# At2g21960 – Expressed protein, Arabidopsis thaliana

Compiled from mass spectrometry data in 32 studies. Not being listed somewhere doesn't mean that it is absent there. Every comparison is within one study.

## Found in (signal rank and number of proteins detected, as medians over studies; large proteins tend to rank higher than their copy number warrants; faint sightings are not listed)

• rosette; #880 of 4600 (2 studies, 780 to 980)
• whole plant; #1200 of 4600 (3 studies, 800 to 2100)
• leaf; #900 of 2600 (5 studies, 800 to 1200)
• seedling; #1500 of 4300 (9 studies, middle half 1100 to 2400)
• seedling (Arabidopsis thaliana with Actinacidiphila bryophytorum); #1100 of 2400 (1 study)
• seedling (Arabidopsis thaliana with Actinacidiphila cocklensis); #1100 of 2400 (1 study)
• leaf epidermis (Arabidopsis thaliana with Fusarium graminearum); #1500 of 3600 (1 study)
• shoot; #1600 of 3700 (3 studies, 630 to 1800)

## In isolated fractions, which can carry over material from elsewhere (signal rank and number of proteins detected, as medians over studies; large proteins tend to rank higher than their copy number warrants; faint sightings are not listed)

• shoot, thylakoids; #200 of 2600 (1 study)
• leaf, thylakoid BN-PAGE band 3; #78 of 380 (1 study)
• leaf, membranes; #190 of 1500 (1 study)
• leaf, thylakoid BN-PAGE band 1; #110 of 460 (1 study)
• leaf, thylakoid BN-PAGE band 2; #110 of 440 (1 study)
• leaf, thylakoid membranes; #190 of 1100 (3 studies, 160 to 200)

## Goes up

• whole seedlings of Arabidopsis thaliana Col-0 grown 3 days in the dark | 24 h white light vs 0 h (etiolated) | 2.3x (n=3)
• whole seedlings of Arabidopsis thaliana Col-0 grown 3 days in the dark | 48 h white light vs 0 h (etiolated) | 9.7x (n=3)
• whole seedlings of Arabidopsis thaliana Col-0 grown 3 days in the dark | 72 h white light vs 0 h (etiolated) | 25x (n=3)
• whole seedlings of Arabidopsis thaliana Col-0 grown 3 days in the dark | 96 h white light vs 0 h (etiolated) | 28x (n=3)

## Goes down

• leaves of Arabidopsis thaliana | amiNAA10 knockdown vs wild type | 1.7x (n=3)
• seedlings of Arabidopsis thaliana Col-0 | 150 mM NaCl for 2 days vs untreated, in Col-0 | 2.2x (n=3)
• 6-day-old Arabidopsis thaliana Col-0 seedlings | lincomycin vs untreated, in Col-0 | quantified only in Col-0 control (n=3)

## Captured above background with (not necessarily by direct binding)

• GFP-trap pull-downs from rosette leaves of Arabidopsis thaliana 6 h after Pf0-1 avrRps4 infiltration | YFP-PAD4 pull-down vs YFP alone | 3.1x (n=4)
• anti-GFP pull-downs from three-week-old Arabidopsis thaliana plants | SWP73A-YFP pull-down vs YFP-only control | 2.3x (n=6)
• anti-GFP pull-downs from three-week-old Arabidopsis thaliana plants | SWP73B-YFP pull-down vs YFP-only control | 2.5x (n=6)
• anti-GFP pull-downs from three-week-old Arabidopsis thaliana plants | SWI3D-YFP pull-down vs YFP-only control | 3x (n=3)